**TNF (Tumor necrosis factor) in Homo sapiens**

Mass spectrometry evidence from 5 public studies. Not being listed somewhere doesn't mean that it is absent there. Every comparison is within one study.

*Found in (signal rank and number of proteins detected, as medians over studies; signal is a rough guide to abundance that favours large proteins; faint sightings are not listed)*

• CD4+ T cells — #2600 of 7700 (1 study)
• anterior lens capsule — #3200 of 5500 (1 study)

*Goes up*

• human iPSC-derived macrophages (KOLF2 line) differentiated in culture; LPS (6 h) vs unstimulated: 6.9× (n=3)
• human iPSC-derived macrophages (KOLF2 line) differentiated in culture; LPS (24 h) vs unstimulated: 2.4× (n=3)
• IL-2 expanded human MAIT cells isolated from blood and cultured; stimulation (anti-CD3/CD28, IL-12, IL-18, 18 h) vs IL-2 only: 7.1× (n=4)
• secretome (serum-free conditioned medium) of PMA-differentiated human THP-1 macrophages; M1 polarization (LPS + IFN-γ, 24 h) vs resting M0, serglycin knockout cells: quantified only in KO M1 (n=3)